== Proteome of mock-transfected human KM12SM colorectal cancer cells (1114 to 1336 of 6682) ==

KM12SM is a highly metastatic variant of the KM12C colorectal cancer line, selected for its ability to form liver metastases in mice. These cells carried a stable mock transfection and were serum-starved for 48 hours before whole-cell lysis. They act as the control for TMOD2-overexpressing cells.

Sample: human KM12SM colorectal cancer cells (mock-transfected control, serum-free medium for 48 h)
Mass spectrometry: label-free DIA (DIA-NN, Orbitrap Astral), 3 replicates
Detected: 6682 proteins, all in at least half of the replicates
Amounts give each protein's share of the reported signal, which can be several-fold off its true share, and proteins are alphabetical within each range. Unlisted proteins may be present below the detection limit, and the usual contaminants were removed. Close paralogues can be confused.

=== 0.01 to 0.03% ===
ATP-binding cassette sub-family D member 3 (ABCD3)
Palmitoyl-protein thioesterase ABHD10, mitochondrial (ABHD10)
sn-1-specific diacylglycerol lipase ABHD11 (ABHD11)
Acyl-CoA dehydrogenase family member 11 (ACAD11)
Apoptotic chromatin condensation inducer in the nucleus (ACIN1)
Cytoplasmic aconitate hydratase (ACO1)
Long-chain-fatty-acid--CoA ligase 1 (ACSL1)
Mitochondrial inner membrane m-AAA protease component AFG3L2 (AFG3L2)
AH receptor-interacting protein (AIP)
Acidic leucine-rich nuclear phosphoprotein 32 family member E (ANP32E)
AP-2 complex subunit alpha-1 (AP2A1)
Rho GTPase-activating protein 1 (ARHGAP1)
ADP-ribosylation factor-like protein 8B (ARL8B)
Armadillo repeat-containing protein 1 (ARMC1)
Acid ceramidase (ASAH1)
Histone-lysine N-methyltransferase ASH1L (ASH1L)
ATPase family AAA domain-containing protein 3A (ATAD3A)
Sodium/potassium-transporting ATPase subunit beta-3 (ATP1B3)
Plasma membrane calcium-transporting ATPase 1 (ATP2B1)
ATP synthase F(0) complex subunit k, mitochondrial (ATP5MK)
ATP synthase peripheral stalk subunit d, mitochondrial (ATP5PD)
V-type proton ATPase subunit C 1 (ATP6V1C1)
V-type proton ATPase subunit G 1 (ATP6V1G1)
Ataxin-2-like protein (ATXN2L)
2-oxoisovalerate dehydrogenase subunit alpha, mitochondrial (BCKDHA)
Complement C3 (C3)
Calcium/calmodulin-dependent protein kinase type II subunit delta (CAMK2D)
Catalase (CAT)
Coiled-coil and C2 domain-containing protein 1A (CC2D1A)
Cell division cycle and apoptosis regulator protein 1 (CCAR1)
PAT complex subunit CCDC47 (CCDC47)
Cyclin-A2 (CCNA2)
Cyclin-dependent kinase 11B (CDK11B)
Centrosomal protein of 290 kDa (CEP290)
Coiled-coil-helix-coiled-coil-helix domain-containing protein 2 (CHCHD2)
Chromodomain-helicase-DNA-binding protein 4 (CHD4)
Protein cholesin (CHLSN)
Charged multivesicular body protein 2b (CHMP2B)
Anamorsin (CIAPIN1)
Cold-inducible RNA-binding protein (CIRBP)
N-acylneuraminate cytidylyltransferase (CMAS)
COP9 signalosome complex subunit 2 (COPS2)
Coronin-1C (CORO1C)
Carnitine O-palmitoyltransferase 2, mitochondrial (CPT2)
Cyclic AMP-responsive element-binding protein 1 (CREB1)
Lysosomal protective protein (CTSA)
Cullin-4B (CUL4B)
Cytoplasmic FMR1-interacting protein 1 (CYFIP1)
Cytochrome P450 2S1 (CYP2S1)
Dolichyl-diphosphooligosaccharide--protein glycosyltransferase subunit DAD1 (DAD1)
Small ribosomal subunit protein mS29 (DAP3)
ATP-dependent RNA helicase DDX18 (DDX18)
Probable ATP-dependent RNA helicase DDX23 (DDX23)
H/ACA ribonucleoprotein complex subunit DKC1 (DKC1)
DnaJ homolog subfamily A member 3, mitochondrial (DNAJA3)
DnaJ homolog subfamily C member 9 (DNAJC9)
Dipeptidyl peptidase 3 (DPP3)
Developmentally-regulated GTP-binding protein 1 (DRG1)
Desmoglein-2 (DSG2)
Deoxyuridine 5'-triphosphate nucleotidohydrolase, mitochondrial (DUT)
Cytoplasmic dynein 1 light intermediate chain 1 (DYNC1LI1)
Enhancer of mRNA-decapping protein 4 (EDC4)
EF-hand domain-containing protein D2 (EFHD2)
Eukaryotic translation initiation factor 4 gamma 2 (EIF4G2)
Emerin (EMD)
Echinoderm microtubule-associated protein-like 2 (EML2)
Endoplasmic reticulum-Golgi intermediate compartment protein 1 (ERGIC1)
Junctional adhesion molecule A (F11R)
Tissue factor (F3)
FAS-associated factor 2 (FAF2)
Constitutive coactivator of PPAR-gamma-like protein 1 (FAM120A)
Farnesyl pyrophosphate synthase (FDPS)
Peptidyl-prolyl cis-trans isomerase FKBP10 (FKBP10)
FK506-binding protein-like (FKBPL)
FAD synthase (FLAD1)
Ras GTPase-activating protein-binding protein 2 (G3BP2)
Glucose-6-phosphate 1-dehydrogenase (G6PD)
N-acetylgalactosaminyltransferase 7 (GALNT7)
Elongation factor G, mitochondrial (GFM1)
Mannose-1-phosphate guanylyltransferase catalytic subunit beta (GMPPB)
G-rich sequence factor 1 (GRSF1)
Glutathione S-transferase kappa 1 (GSTK1)
Maleylacetoacetate isomerase (GSTZ1)
Glycogenin-1 (GYG1)
Histone H2B type 1-J (H2BC11/H2BC17/H2BC3/…)
Haloacid dehalogenase-like hydrolase domain-containing 5 (HDHD5)
Hexokinase-2 (HK2)
High mobility group protein B3 (HMGB3)
Heterogeneous nuclear ribonucleoprotein H2 (HNRNPH2)
Heterogeneous nuclear ribonucleoprotein H3 (HNRNPH3)
Hydroxysteroid dehydrogenase-like protein 2 (HSDL2)
Heat shock protein beta-1 (HSPB1)
Hsp70-binding protein 1 (HSPBP1)
Isocitrate dehydrogenase [NAD] subunit beta, mitochondrial (IDH3B)
Importin-4 (IPO4)
Importin-5 (IPO5)
Inositol-tetrakisphosphate 1-kinase (ITPK1)
Junction plakoglobin (JUP)
Sickle tail protein homolog (KIAA1217)
Kinesin-like protein KIF11 (KIF11)
Kinesin-like protein KIF2C (KIF2C)
L-2-hydroxyglutarate dehydrogenase, mitochondrial (L2HGDH)
Ladinin-1 (LAD1)
Glutathione S-transferase LANCL1 (LANCL1)
Protein lin-7 homolog C (LIN7C)
Leucine-rich repeat-containing protein 40 (LRRC40)
Cell growth-regulating nucleolar protein (LYAR)
Mitotic spindle assembly checkpoint protein MAD2A (MAD2L1)
Microtubule-associated protein 4 (MAP4)
Ensconsin (MAP7)
DNA replication licensing factor MCM3 (MCM3)
DNA replication licensing factor MCM4 (MCM4)
Calcium uniporter protein, mitochondrial (MCU)
NAD-dependent malic enzyme, mitochondrial (ME2)
Methionine aminopeptidase 2 (METAP2)
Macrophage migration inhibitory factor (MIF)
Mitochondrial intermediate peptidase (MIPEP)
Large ribosomal subunit protein mL37 (MRPL37)
Large ribosomal subunit protein mL45 (MRPL45)
Small ribosomal subunit protein uS10m (MRPS10)
Small ribosomal subunit protein bS16m (MRPS16)
Small ribosomal subunit protein mS23 (MRPS23)
Small ribosomal subunit protein bS1m (MRPS28)
Small ribosomal subunit protein mS34 (MRPS34)
ATP synthase F(0) complex subunit a (MT-ATP6)
Protein LYRIC (MTDH)
Bifunctional methylenetetrahydrofolate dehydrogenase/cyclohydrolase, mitochondrial (MTHFD2)
Exosome RNA helicase MTR4 (MTREX)
Unconventional myosin-Ie (MYO1E)
N-alpha-acetyltransferase 10 (NAA10)
NEDD8-activating enzyme E1 regulatory subunit (NAE1)
Alpha-soluble NSF attachment protein (NAPA)
BOS complex subunit NCLN (NCLN)
NADH dehydrogenase [ubiquinone] 1 alpha subcomplex subunit 13 (NDUFA13)
NADH dehydrogenase [ubiquinone] 1 beta subcomplex subunit 10 (NDUFB10)
NADH dehydrogenase [ubiquinone] 1 beta subcomplex subunit 3 (NDUFB3)
60S ribosome subunit biogenesis protein NIP7 homolog (NIP7)
BOS complex subunit NOMO1 (NOMO1)
RNA cytosine C(5)-methyltransferase NSUN2 (NSUN2)
Nucleobindin-1 (NUCB1)
NudC domain-containing protein 1 (NUDCD1)
OCIA domain-containing protein 1 (OCIAD1)
Protein O-GlcNAcase (OGA)
Dynamin-like GTPase OPA1, mitochondrial (OPA1)
Ubiquitin thioesterase OTUB1 (OTUB1)
Mitochondrial inner membrane protein OXA1L (OXA1L)
Platelet-activating factor acetylhydrolase IB subunit alpha1 (PAFAH1B3)
Polyadenylate-binding protein-interacting protein 1 (PAIP1)
Phosphoenolpyruvate carboxykinase [GTP], mitochondrial (PCK2)
Programmed cell death protein 4 (PDCD4)
Programmed cell death protein 5 (PDCD5)
ATP-dependent 6-phosphofructokinase, liver type (PFKL)
PHD finger protein 6 (PHF6)
Multifunctional procollagen lysine hydroxylase and glycosyltransferase LH3 (PLOD3)
Phosphomannomutase 2 (PMM2)
Protein phosphatase 1G (PPM1G)
Protein phosphatase 1 regulatory subunit 7 (PPP1R7)
Polyglutamine-binding protein 1 (PQBP1)
Pre-mRNA-splicing factor 38B (PRPF38B)
Pre-mRNA-processing factor 6 (PRPF6)
Protein PRRC1 (PRRC1)
26S proteasome non-ATPase regulatory subunit 4 (PSMD4)
Proteasome assembly chaperone 2 (PSMG2)
Serine/threonine-protein phosphatase 2A activator (PTPA)
Tyrosine-protein phosphatase non-receptor type 1 (PTPN1)
Ras-related protein Rab-21 (RAB21)
Ras-related protein Rab-5A (RAB5A)
Ras-related protein Rab-8A (RAB8A)
mRNA export factor RAE1 (RAE1)
Ankycorbin (RAI14)
RNA-binding protein 39 (RBM39)
RNA-binding protein 4 (RBM4)
GTP-binding protein Rheb (RHEB)
RNA-binding protein RO60 (RO60)
Large ribosomal subunit protein eL43 (RPL37A)
Regulation of nuclear pre-mRNA domain-containing protein 1B (RPRD1B)
Small ribosomal subunit protein eS21 (RPS21)
Ribosome biogenesis regulatory protein homolog (RRS1)
Ras suppressor protein 1 (RSU1)
Reticulon-4 (RTN4)
SUMO-activating enzyme subunit 1 (SAE1)
Scaffold attachment factor B1 (SAFB)
Sorting and assembly machinery component 50 homolog (SAMM50)
SH2 domain-containing protein 3A (SH2D3A)
Mitochondrial dicarboxylate carrier (SLC25A10)
Slit homolog 1 protein (SLIT1)
SWI/SNF-related matrix-associated actin-dependent regulator of chromatin subfamily A member 5 (SMARCA5)
Structural maintenance of chromosomes protein 1A (SMC1A)
U5 small nuclear ribonucleoprotein 40 kDa protein (SNRNP40)
Small nuclear ribonucleoprotein-associated proteins B and B' (SNRPB)
Signal recognition particle subunit SRP54 (SRP54)
Signal recognition particle subunit SRP72 (SRP72)
Serine/arginine-rich splicing factor 11 (SRSF11)
STE20/SPS1-related proline-alanine-rich protein kinase (STK39)
Dolichyl-diphosphooligosaccharide--protein glycosyltransferase subunit STT3B (STT3B)
TBC1 domain family member 15 (TBC1D15)
FAST kinase domain-containing protein 4 (TBRG4)
Transcription elongation regulator 1 (TCERG1)
THUMP domain-containing protein 1 (THUMPD1)
Transmembrane 9 superfamily member 2 (TM9SF2)
Transmembrane 9 superfamily member 3 (TM9SF3)
Torsin-1A-interacting protein 1 (TOR1AIP1)
Tripeptidyl-peptidase 2 (TPP2)
Nucleoprotein TPR (TPR)
Thyroid receptor-interacting protein 11 (TRIP11)
Tubulin gamma-1 chain (TUBG1)
Twinfilin-1 (TWF1)
Alpha-taxilin (TXLNA)
Thioredoxin domain-containing protein 12 (TXNDC12)
Thioredoxin domain-containing protein 17 (TXNDC17)
Ubiquitin-conjugating enzyme E2 E3 (UBE2E3)
Ubiquitin-conjugating enzyme E2 Z (UBE2Z)
Ubiquitin-like domain-containing CTD phosphatase 1 (UBLCP1)
UDP-glucose:glycoprotein glucosyltransferase 1 (UGGT1)
UTP--glucose-1-phosphate uridylyltransferase (UGP2)
Uridine 5'-monophosphate synthase (UMPS)
Ubiquitin carboxyl-terminal hydrolase 10 (USP10)
Ubiquitin carboxyl-terminal hydrolase 9X (USP9X)
Vacuolar protein sorting-associated protein 29 (VPS29)
Serine/threonine-protein kinase VRK1 (VRK1)
Ribosome biogenesis protein WDR12 (WDR12)
Synaptobrevin homolog YKT6 (YKT6)
Zinc finger CCCH domain-containing protein 15 (ZC3H15)